## Os01g0639900 Carbonic anhydrase in Oryza sativa

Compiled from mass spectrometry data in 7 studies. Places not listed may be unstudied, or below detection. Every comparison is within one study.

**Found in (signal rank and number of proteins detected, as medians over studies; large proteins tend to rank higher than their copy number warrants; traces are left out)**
- leaf | rank 5 of 6200 (3 studies, 5 to 16)
- seedling | rank 15 of 4200 (1 study)
- leaf (Oryza sativa with Schizotetranychus oryzae) | rank 8 of 510 (1 study)
- shoot (Oryza sativa with Rhizoctonia solani) | rank 480 of 4300 (1 study)
- shoot | rank 500 of 4300 (1 study)
- cultured cells | rank 620 of 1900 (1 study)

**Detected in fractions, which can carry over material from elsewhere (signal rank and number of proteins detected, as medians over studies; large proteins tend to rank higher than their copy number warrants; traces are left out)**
- shoot, extracellular vesicles | rank 290 of 3900 (1 study)
- chloroplasts, membranes | rank 120 of 440 (1 study)
- shoot, extracellular vesicles (Oryza sativa with Rhizoctonia solani) | rank 360 of 3300 (1 study)